== Mus musculus Fsip1 – Fibrous sheath-interacting protein 1 [Q9D3V5] ==

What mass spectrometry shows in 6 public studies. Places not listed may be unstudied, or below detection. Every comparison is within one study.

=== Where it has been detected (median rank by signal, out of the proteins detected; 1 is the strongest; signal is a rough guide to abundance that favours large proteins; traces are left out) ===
round spermatids — #2300 of 6100 (2 studies, 1600 to 3000)
testis — #4300 of 7200 (2 studies, 3600 to 4900)

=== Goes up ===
round spermatids vs late diplotene spermatocytes, in sorted male germ cells from mouse testis: 7.7-fold (n=3)

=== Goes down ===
Mov10l1 conditional knockout vs littermate control, in testes of adult mice: 2.5-fold (n=5)
NHWD870 (4 mg/kg, 3 weeks) vs untreated, in testis of six-week-old male C57 mice: 1.6-fold (n=3)